Gallus gallus Uncharacterized protein (NTMT1)

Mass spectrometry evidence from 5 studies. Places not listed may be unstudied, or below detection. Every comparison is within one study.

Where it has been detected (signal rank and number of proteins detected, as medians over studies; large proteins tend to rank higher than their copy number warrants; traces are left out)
- chondrogenic micromass culture [#1900 of 5900 (1 study)]
- midbrain [#2800 of 5800 (1 study)]
- DT40 cells [#2900 of 5100 (2 studies, 1900 to 3900)]

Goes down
- day 15 vs day 1 of chondrogenic culture, in chondrogenic micromass cultures from chicken embryonic limb bud chondroprogenitor cells: 2.2x (n=3)
- day 6 vs day 1 of chondrogenic culture, in chondrogenic micromass cultures from chicken embryonic limb bud chondroprogenitor cells: 3.9x (n=3)

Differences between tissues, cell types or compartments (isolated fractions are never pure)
- migrasomes (collagen) vs cell body, in Gallus gallus embryo cells: 1.8x lower (n=3)
- migrasomes (trypsin) vs cell body, in Gallus gallus embryo cells: 1.7x lower (n=2)